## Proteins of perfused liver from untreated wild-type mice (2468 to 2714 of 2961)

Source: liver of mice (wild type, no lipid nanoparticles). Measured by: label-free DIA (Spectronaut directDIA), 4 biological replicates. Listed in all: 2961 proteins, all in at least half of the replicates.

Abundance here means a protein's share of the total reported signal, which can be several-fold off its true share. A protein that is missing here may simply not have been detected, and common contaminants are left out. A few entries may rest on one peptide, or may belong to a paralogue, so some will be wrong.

| Rank | Gene name | Protein | Abundance (ppm) | Found in |
| --- | --- | --- | --- | --- |
| 2468 | Lpgat1 | Acyl-CoA:lysophosphatidylglycerol acyltransferase 1 | 57 | 4/4 |
| 2469 | Slc16a10 | Monocarboxylate transporter 10 | 57 | 4/4 |
| 2470 | Eif2b2 | Translation initiation factor eIF2B subunit beta | 57 | 4/4 |
| 2471 | Serpinh1 | Serpin H1 | 57 | 4/4 |
| 2472 | Snx4 | Sorting nexin-4 | 57 | 4/4 |
| 2473 | Snrpf | Small nuclear ribonucleoprotein F | 57 | 4/4 |
| 2474 | Setd3 | Actin-histidine N-methyltransferase | 56 | 4/4 |
| 2475 | Pex13 | Peroxisomal membrane protein PEX13 | 56 | 4/4 |
| 2476 | Tmed3 | Transmembrane emp24 domain-containing protein 3 | 56 | 4/4 |
| 2477 | Saysd1 | SAYSvFN domain-containing protein 1 | 56 | 4/4 |
| 2478 | Trmt10c | tRNA methyltransferase 10 homolog C | 56 | 4/4 |
| 2479 | Chmp3 | Charged multivesicular body protein 3 | 56 | 4/4 |
| 2480 | Coq3 | Ubiquinone biosynthesis O-methyltransferase, mitochondrial | 56 | 4/4 |
| 2481 | Hdac6 | Protein deacetylase HDAC6 | 56 | 4/4 |
| 2482 | Ppp6r3 | Serine/threonine-protein phosphatase 6 regulatory subunit 3 | 55 | 4/4 |
| 2483 | Usp15 | Ubiquitin carboxyl-terminal hydrolase 15 | 55 | 4/4 |
| 2484 | Mospd2 | Motile sperm domain-containing protein 2 | 55 | 4/4 |
| 2485 | Ahsa2 | Activator of 90 kDa heat shock protein ATPase homolog 2 | 55 | 3/4 |
| 2486 | Hdgfl2 | Hepatoma-derived growth factor-related protein 2 | 55 | 4/4 |
| 2487 | Ctif | CBP80/20-dependent translation initiation factor | 55 | 3/4 |
| 2488 | Vps36 | Vacuolar protein-sorting-associated protein 36 | 55 | 4/4 |
| 2489 | Rpl22l1 | Ribosomal protein eL22-like 1 | 54 | 4/4 |
| 2490 | Fgl1 | Fibrinogen-like protein 1 | 54 | 4/4 |
| 2491 | Prorsd1 | Prolyl-tRNA synthetase associated domain-containing protein 1 | 54 | 3/4 |
| 2492 | Slc4a4 | Electrogenic sodium bicarbonate cotransporter 1 | 54 | 4/4 |
| 2493 | Parp14 | Protein mono-ADP-ribosyltransferase PARP14 | 54 | 4/4 |
| 2494 | Atp6v1g1 | V-type proton ATPase subunit G 1 | 54 | 4/4 |
| 2495 | Slc25a51 | Mitochondrial nicotinamide adenine dinucleotide transporter SLC25A51 | 54 | 4/4 |
| 2496 | Ctnnbl1 | Beta-catenin-like protein 1 | 54 | 4/4 |
| 2497 | Kpna2 | Importin subunit alpha-1 | 54 | 4/4 |
| 2498 | Mindy1 | Ubiquitin carboxyl-terminal hydrolase MINDY-1 | 54 | 4/4 |
| 2499 | Sra1 | Steroid receptor RNA activator 1 | 54 | 4/4 |
| 2500 | Vps26c | Vacuolar protein sorting-associated protein 26C | 53 | 4/4 |
| 2501 | Lamtor2 | Ragulator complex protein LAMTOR2 | 53 | 2/4 |
| 2502 | Tmem214 | Transmembrane protein 214 | 53 | 4/4 |
| 2503 | Man2c1 | Alpha-mannosidase 2C1 | 53 | 4/4 |
| 2504 | Abhd12 | Lysophosphatidylserine lipase ABHD12 | 53 | 4/4 |
| 2505 | Iqgap1 | Ras GTPase-activating-like protein IQGAP1 | 53 | 4/4 |
| 2506 | Mdp1 | Magnesium-dependent phosphatase 1 | 52 | 3/4 |
| 2507 | Safb/Safb2 | Scaffold attachment factor B1 | 52 | 4/4 |
| 2508 | Oasl1 | 2'-5'-oligoadenylate synthase-like protein 1 | 52 | 4/4 |
| 2509 | Tap1 | Antigen peptide transporter 1 | 52 | 4/4 |
| 2510 | Plxnb2 | Plexin-B2 | 52 | 4/4 |
| 2511 | C8b | Complement component C8 beta chain | 52 | 4/4 |
| 2512 | Fnta | Protein farnesyltransferase/geranylgeranyltransferase type-1 subunit alpha | 52 | 4/4 |
| 2513 | Ado | 2-aminoethanethiol dioxygenase | 52 | 4/4 |
| 2514 | Hmbs | Porphobilinogen deaminase | 52 | 4/4 |
| 2515 | Edc4 | Enhancer of mRNA-decapping protein 4 | 52 | 4/4 |
| 2516 | Sae1 | SUMO-activating enzyme subunit 1 | 51 | 4/4 |
| 2517 | Cops2 | COP9 signalosome complex subunit 2 | 51 | 4/4 |
| 2518 | Tbc1d15 | TBC1 domain family member 15 | 51 | 4/4 |
| 2519 | Syap1 | Synapse-associated protein 1 | 51 | 4/4 |
| 2520 | Ecpas | Proteasome adapter and scaffold protein ECM29 | 51 | 4/4 |
| 2521 | Hpca/Ncald | Neuron-specific calcium-binding protein hippocalcin | 51 | 4/4 |
| 2522 | Timm29 | Mitochondrial import inner membrane translocase subunit Tim29 | 51 | 4/4 |
| 2523 | Palmd | Palmdelphin | 51 | 4/4 |
| 2524 | Hspbp1 | Hsp70-binding protein 1 | 51 | 4/4 |
| 2525 | Pxn | Paxillin | 51 | 4/4 |
| 2526 | Sphk2 | Sphingosine kinase 2 | 50 | 4/4 |
| 2527 | Cul4b | Cullin-4B | 50 | 4/4 |
| 2528 | Ddx39a | ATP-dependent RNA helicase DDX39A | 50 | 4/4 |
| 2529 | Ranbp3 | Ran-binding protein 3 | 50 | 4/4 |
| 2530 | Ifit3 | Interferon-induced protein with tetratricopeptide repeats 3 | 50 | 4/4 |
| 2531 | C2cd2l | Phospholipid transfer protein C2CD2L | 50 | 4/4 |
| 2532 | Cyp3a16 | Cytochrome P450 3A16 | 50 | 4/4 |
| 2533 | Dhx9 | ATP-dependent RNA helicase A | 50 | 4/4 |
| 2534 | Tor1aip2 | Torsin-1A-interacting protein 2 | 50 | 4/4 |
| 2535 | Fam210a | Protein FAM210A | 49 | 4/4 |
| 2536 | Ciao1 | Probable cytosolic iron-sulfur protein assembly protein CIAO1 | 49 | 4/4 |
| 2537 | Csk | Tyrosine-protein kinase CSK | 49 | 4/4 |
| 2538 | Ptp4a1 | Protein tyrosine phosphatase type IVA 1 | 49 | 4/4 |
| 2539 | Rab43 | Ras-related protein Rab-43 | 49 | 2/4 |
| 2540 | Pi4ka | Phosphatidylinositol 4-kinase alpha | 49 | 4/4 |
| 2541 | Zpr1 | Zinc finger protein ZPR1 | 49 | 3/4 |
| 2542 | Amfr | E3 ubiquitin-protein ligase AMFR | 49 | 4/4 |
| 2543 | Fkbp5 | Peptidyl-prolyl cis-trans isomerase FKBP5 | 49 | 4/4 |
| 2544 | Cul5 | Cullin-5 | 49 | 4/4 |
| 2545 | Serping1 | Plasma protease C1 inhibitor | 49 | 4/4 |
| 2546 | Kif13a | Kinesin-like protein KIF13A | 48 | 4/4 |
| 2547 | Ifi204 | Interferon-activable protein 204 | 48 | 4/4 |
| 2548 | Tpr | Nucleoprotein TPR | 48 | 4/4 |
| 2549 | Adpgk | ADP-dependent glucokinase | 48 | 4/4 |
| 2550 | Mrps18a | Large ribosomal subunit protein mL66 | 48 | 4/4 |
| 2551 | Luc7l3 | Luc7-like protein 3 | 48 | 4/4 |
| 2552 | Eif5b | Eukaryotic translation initiation factor 5B | 48 | 4/4 |
| 2553 | Ccdc93 | Coiled-coil domain-containing protein 93 | 48 | 4/4 |
| 2554 | Tstd3 | Thiosulfate sulfurtransferase/rhodanese-like domain-containing protein 3 | 48 | 4/4 |
| 2555 | Cdc5l | Cell division cycle 5-like protein | 48 | 3/4 |
| 2556 | Oard1 | ADP-ribose glycohydrolase OARD1 | 48 | 3/4 |
| 2557 | Hsd3b5 | NADPH-dependent 3-keto-steroid reductase Hsd3b5 | 47 | 2/4 |
| 2558 | Wdr26 | WD repeat-containing protein 26 | 47 | 4/4 |
| 2559 | Dtx3l | E3 ubiquitin-protein ligase DTX3L | 47 | 4/4 |
| 2560 | Isg15 | Ubiquitin-like protein ISG15 | 47 | 4/4 |
| 2561 | Tlcd2 | TLC domain-containing protein 2 | 47 | 4/4 |
| 2562 | Psmg1 | Proteasome assembly chaperone 1 | 46 | 4/4 |
| 2563 | Ppm1f | Protein phosphatase 1F | 46 | 4/4 |
| 2564 | Nubp2 | Cytosolic Fe-S cluster assembly factor NUBP2 | 46 | 4/4 |
| 2565 | Dnajb12 | DnaJ homolog subfamily B member 12 | 46 | 4/4 |
| 2566 | Smarcc1/Smarcc2 | SWI/SNF complex subunit SMARCC1 | 46 | 4/4 |
| 2567 | C5 | Complement C5 | 46 | 4/4 |
| 2568 | Sf3b1 | Splicing factor 3B subunit 1 | 46 | 4/4 |
| 2569 | Mvk | Mevalonate kinase | 46 | 4/4 |
| 2570 | Abca8b | ABC-type organic anion transporter ABCA8B | 46 | 3/4 |
| 2571 | Tbc1d24 | TBC1 domain family member 24 | 45 | 3/4 |
| 2572 | Pgghg | Protein-glucosylgalactosylhydroxylysine glucosidase | 45 | 4/4 |
| 2573 | Dnajc19 | Mitochondrial import inner membrane translocase subunit TIM14 | 45 | 2/4 |
| 2574 | Arfgef1 | Brefeldin A-inhibited guanine nucleotide-exchange protein 1 | 45 | 4/4 |
| 2575 | Pml | Protein PML | 45 | 3/4 |
| 2576 | Rbm25 | RNA-binding protein 25 | 45 | 4/4 |
| 2577 | Lmna | Prelamin-A/C | 45 | 4/4 |
| 2578 | Pfas | Phosphoribosylformylglycinamidine synthase | 45 | 4/4 |
| 2579 | Srp19 | Signal recognition particle 19 kDa protein | 45 | 4/4 |
| 2580 | Faf2 | FAS-associated factor 2 | 45 | 4/4 |
| 2581 | Prpf8 | Pre-mRNA-processing-splicing factor 8 | 44 | 4/4 |
| 2582 | Pemt | Phosphatidylethanolamine N-methyltransferase | 44 | 4/4 |
| 2583 | Parl | Presenilin-associated rhomboid-like protein, mitochondrial | 44 | 3/4 |
| 2584 | Tysnd1 | Peroxisomal leader peptide-processing protease | 44 | 4/4 |
| 2585 | Akt2 | RAC-beta serine/threonine-protein kinase | 44 | 4/4 |
| 2586 | Kif1c | Kinesin-like protein KIF1C | 44 | 4/4 |
| 2587 | Copz2 | Coatomer subunit zeta-2 | 44 | 4/4 |
| 2588 | Mrps31 | Small ribosomal subunit protein mS31 | 44 | 4/4 |
| 2589 | Stk38 | Serine/threonine-protein kinase 38 | 44 | 4/4 |
| 2590 | F11 | Coagulation factor XI | 44 | 2/4 |
| 2591 | Lrba | Lipopolysaccharide-responsive and beige-like anchor protein | 43 | 4/4 |
| 2592 | Tpm4 | Tropomyosin alpha-4 chain | 43 | 4/4 |
| 2593 | Metap2 | Methionine aminopeptidase 2 | 43 | 4/4 |
| 2594 | Eif4a3 | Eukaryotic initiation factor 4A-III | 43 | 4/4 |
| 2595 | Cyp2d9 | Cytochrome P450 2D9 | 43 | 4/4 |
| 2596 | Fam114a1 | Protein Noxp20 | 43 | 4/4 |
| 2597 | Lancl2 | LanC-like protein 2 | 43 | 4/4 |
| 2598 | Tm9sf1 | Transmembrane 9 superfamily member 1 | 43 | 4/4 |
| 2599 | Ppp6r1 | Serine/threonine-protein phosphatase 6 regulatory subunit 1 | 43 | 4/4 |
| 2600 | Dctn1 | Dynactin subunit 1 | 42 | 4/4 |
| 2601 | Vps45 | Vacuolar protein sorting-associated protein 45 | 42 | 4/4 |
| 2602 | Tmem86b | Lysoplasmalogenase TMEM86B | 42 | 2/4 |
| 2603 | Anxa1 | Annexin A1 | 42 | 4/4 |
| 2604 | Ogt | UDP-N-acetylglucosamine--peptide N-acetylglucosaminyltransferase 110 kDa subunit | 42 | 4/4 |
| 2605 | Zc3h15 | Zinc finger CCCH domain-containing protein 15 | 42 | 3/4 |
| 2606 | Mrpl38 | Large ribosomal subunit protein mL38 | 42 | 4/4 |
| 2607 | Emc6 | ER membrane protein complex subunit 6 | 42 | 2/4 |
| 2608 | Dynlt3 | Dynein light chain Tctex-type 3 | 42 | 2/4 |
| 2609 | Rnase4 | Ribonuclease 4 | 41 | 3/4 |
| 2610 | Snx27 | Sorting nexin-27 | 41 | 4/4 |
| 2611 | Ccdc51 | Mitochondrial potassium channel | 41 | 4/4 |
| 2612 | F10 | Coagulation factor X | 41 | 3/4 |
| 2613 | Ube2l6 | Ubiquitin/ISG15-conjugating enzyme E2 L6 | 41 | 4/4 |
| 2614 | Hip1r | Huntingtin-interacting protein 1-related protein | 41 | 2/4 |
| 2615 | Atxn10 | Ataxin-10 | 41 | 4/4 |
| 2616 | Ubr4 | E3 ubiquitin-protein ligase UBR4 | 41 | 4/4 |
| 2617 | Kif21a | Kinesin-like protein KIF21A | 41 | 4/4 |
| 2618 | Ngly1 | Peptide-N(4)-(N-acetyl-beta-glucosaminyl)asparagine amidase | 41 | 3/4 |
| 2619 | Tial1 | Nucleolysin TIAR | 40 | 4/4 |
| 2620 | Tsg101 | Tumor susceptibility gene 101 protein | 40 | 4/4 |
| 2621 | Glg1 | Golgi apparatus protein 1 | 40 | 4/4 |
| 2622 | Cdh1 | Cadherin-1 | 40 | 2/4 |
| 2623 | Slc44a1 | Choline transporter-like protein 1 | 40 | 4/4 |
| 2624 | Selenof | Selenoprotein F | 40 | 4/4 |
| 2625 | Ube3a | Ubiquitin-protein ligase E3A | 40 | 4/4 |
| 2626 | Tfr2 | Transferrin receptor protein 2 | 40 | 4/4 |
| 2627 | Tagln | Transgelin | 40 | 3/4 |
| 2628 | Cdc123 | Translation initiation factor eIF2 assembly protein | 39 | 4/4 |
| 2629 | Dnajc2 | DnaJ homolog subfamily C member 2 | 39 | 4/4 |
| 2630 | Tspan4 | Tetraspanin-4 | 39 | 2/4 |
| 2631 | Ccar1 | Cell division cycle and apoptosis regulator protein 1 | 39 | 4/4 |
| 2632 | Itih3 | Inter-alpha-trypsin inhibitor heavy chain H3 | 39 | 4/4 |
| 2633 | Afm | Afamin | 39 | 4/4 |
| 2634 | Fkbp15 | FK506-binding protein 15 | 39 | 4/4 |
| 2635 | Ifih1 | Interferon-induced helicase C domain-containing protein 1 | 39 | 4/4 |
| 2636 | Cog4 | Conserved oligomeric Golgi complex subunit 4 | 39 | 3/4 |
| 2637 | Exoc4 | Exocyst complex component 4 | 38 | 4/4 |
| 2638 | Ormdl3 | ORM1-like protein 3 | 38 | 3/4 |
| 2639 | Cdc42bpb | Serine/threonine-protein kinase MRCK beta | 38 | 4/4 |
| 2640 | Stxbp2 | Syntaxin-binding protein 2 | 38 | 4/4 |
| 2641 | Nagk | N-acetyl-D-glucosamine kinase | 38 | 4/4 |
| 2642 | Dolk | Dolichol kinase | 38 | 4/4 |
| 2643 | Ociad2 | OCIA domain-containing protein 2 | 38 | 4/4 |
| 2644 | Spag9 | C-Jun-amino-terminal kinase-interacting protein 4 | 38 | 4/4 |
| 2645 | Pelo | Protein pelota homolog | 38 | 4/4 |
| 2646 | Slc7a6os | Probable RNA polymerase II nuclear localization protein SLC7A6OS | 38 | 4/4 |
| 2647 | Snrnp200 | U5 small nuclear ribonucleoprotein 200 kDa helicase | 37 | 4/4 |
| 2648 | Mybbp1a | Myb-binding protein 1A | 37 | 4/4 |
| 2649 | Arhgef12 | Rho guanine nucleotide exchange factor 12 | 37 | 4/4 |
| 2650 | Orm1 | Alpha-1-acid glycoprotein 1 | 37 | 4/4 |
| 2651 | Usp47 | Ubiquitin carboxyl-terminal hydrolase 47 | 37 | 4/4 |
| 2652 | Cast | Calpastatin | 37 | 4/4 |
| 2653 | Ifitm2 | Interferon-induced transmembrane protein 2 | 37 | 2/4 |
| 2654 | Mif4gd | MIF4G domain-containing protein | 37 | 3/4 |
| 2655 | Enpp4 | Bis(5'-adenosyl)-triphosphatase enpp4 | 37 | 4/4 |
| 2656 | Arfgap1 | ADP-ribosylation factor GTPase-activating protein 1 | 37 | 4/4 |
| 2657 | Xrn2 | 5'-3' exoribonuclease 2 | 37 | 4/4 |
| 2658 | Cd82 | CD82 antigen | 37 | 4/4 |
| 2659 | Ecsit | Evolutionarily conserved signaling intermediate in Toll pathway, mitochondrial | 36 | 2/4 |
| 2660 | Cr1l | Complement component receptor 1-like protein | 36 | 4/4 |
| 2661 | Creld2 | Protein disulfide isomerase Creld2 | 36 | 4/4 |
| 2662 | Ubxn7 | UBX domain-containing protein 7 | 36 | 3/4 |
| 2663 | Stxbp3 | Syntaxin-binding protein 3 | 36 | 4/4 |
| 2664 | Ppp2r5e | Serine/threonine-protein phosphatase 2A 56 kDa regulatory subunit epsilon isoform | 36 | 4/4 |
| 2665 | Add1 | Alpha-adducin | 36 | 4/4 |
| 2666 | Hnrnpll | Heterogeneous nuclear ribonucleoprotein L-like | 36 | 4/4 |
| 2667 | Fndc3a | Fibronectin type-III domain-containing protein 3A | 36 | 4/4 |
| 2668 | Os9 | Protein OS-9 | 36 | 4/4 |
| 2669 | Stx12 | Syntaxin-12 | 36 | 4/4 |
| 2670 | Flii | Protein flightless-1 homolog | 36 | 4/4 |
| 2671 | Stra6l | Stimulated by retinoic acid gene 6 protein-like | 36 | 4/4 |
| 2672 | Slc27a4 | Long-chain fatty acid transport protein 4 | 35 | 3/4 |
| 2673 | Gimd1 | GTPase IMAP family member GIMD1 | 35 | 4/4 |
| 2674 | Leprot | Leptin receptor gene-related protein | 35 | 4/4 |
| 2675 | Rnf213 | E3 ubiquitin-protein ligase RNF213 | 35 | 4/4 |
| 2676 | Dnph1 | 5-hydroxymethyl-dUMP N-hydrolase | 35 | 4/4 |
| 2677 | Sidt2 | SID1 transmembrane family member 2 | 35 | 3/4 |
| 2678 | Map7 | Ensconsin | 35 | 4/4 |
| 2679 | Huwe1 | E3 ubiquitin-protein ligase HUWE1 | 35 | 4/4 |
| 2680 | Trappc12 | Trafficking protein particle complex subunit 12 | 35 | 4/4 |
| 2681 | F9 | Coagulation factor IX | 35 | 3/4 |
| 2682 | Tbc1d9b | TBC1 domain family member 9B | 35 | 4/4 |
| 2683 | Ero1b | ERO1-like protein beta | 35 | 4/4 |
| 2684 | Jup | Junction plakoglobin | 34 | 4/4 |
| 2685 | Csrp1 | Cysteine and glycine-rich protein 1 | 34 | 4/4 |
| 2686 | Sf3a1 | Splicing factor 3A subunit 1 | 34 | 4/4 |
| 2687 | Diaph1 | Protein diaphanous homolog 1 | 34 | 4/4 |
| 2688 | Atxn2 | Ataxin-2 | 34 | 4/4 |
| 2689 | Manba | Beta-mannosidase | 34 | 2/4 |
| 2690 | Tomm5 | Mitochondrial import receptor subunit TOM5 homolog | 34 | 4/4 |
| 2691 | Alpk3 | Alpha-protein kinase 3 | 34 | 4/4 |
| 2692 | Eloa | Elongin-A | 34 | 3/4 |
| 2693 | Apcs | Serum amyloid P-component | 34 | 4/4 |
| 2694 | Dhx29 | ATP-dependent RNA helicase DHX29 | 34 | 3/4 |
| 2695 | Khdrbs1 | KH domain-containing, RNA-binding, signal transduction-associated protein 1 | 34 | 3/4 |
| 2696 | Hpcal1 | Hippocalcin-like protein 1 | 34 | 4/4 |
| 2697 | Cyp7b1 | Cytochrome P450 7B1 | 33 | 3/4 |
| 2698 | Slc33a1 | Acetyl-coenzyme A transporter 1 | 33 | 4/4 |
| 2699 | Smyd5 | Protein-lysine N-trimethyltransferase SMYD5 | 33 | 3/4 |
| 2700 | Mcu | Calcium uniporter protein, mitochondrial | 33 | 4/4 |
| 2701 | Ctu2 | Cytoplasmic tRNA 2-thiolation protein 2 | 33 | 4/4 |
| 2702 | Q3UPC7 | Uncharacterized protein KIAA0825 homolog | 33 | 3/4 |
| 2703 | Ssu72 | RNA polymerase II subunit A C-terminal domain phosphatase SSU72 | 33 | 4/4 |
| 2704 | Cox7a2l | Cytochrome c oxidase subunit 7A2-like, mitochondrial | 33 | 3/4 |
| 2705 | Mcrip2 | MAPK regulated corepressor interacting protein 2 | 33 | 4/4 |
| 2706 | Otulin | Ubiquitin thioesterase otulin | 33 | 4/4 |
| 2707 | Rbbp7 | Histone-binding protein RBBP7 | 32 | 4/4 |
| 2708 | Akap8 | A-kinase anchor protein 8 | 32 | 4/4 |
| 2709 | Helz2 | 3'-5' exoribonuclease HELZ2 | 32 | 4/4 |
| 2710 | Brap | BRCA1-associated protein | 32 | 4/4 |
| 2711 | Mocs2 | Molybdopterin synthase catalytic subunit | 32 | 4/4 |
| 2712 | Srsf10 | Serine/arginine-rich splicing factor 10 | 32 | 3/4 |
| 2713 | Mrpl55 | Large ribosomal subunit protein mL55 | 32 | 2/4 |
| 2714 | Mtus1 | Microtubule-associated tumor suppressor 1 homolog | 32 | 4/4 |